elmod2 ELMO domain-containing protein 2 precursor, Danio rerio [A0A8M1P1T7]

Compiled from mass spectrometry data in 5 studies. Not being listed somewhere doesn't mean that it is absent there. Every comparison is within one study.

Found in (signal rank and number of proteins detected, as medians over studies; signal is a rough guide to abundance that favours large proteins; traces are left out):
sperm | rank 1500 of 4700 (1 study)
liver | rank 2500 of 5200 (1 study)
PAC2 cells | rank 3000 of 6400 (1 study)
larva | rank 3200 of 6000 (1 study)
larval trunk | rank 4600 of 6800 (1 study)

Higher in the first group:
day 28 (late stationary phase) vs day 4 (early exponential phase), in zebrafish PAC2 embryonic cell line cultured cells: 2.1-fold (n=3)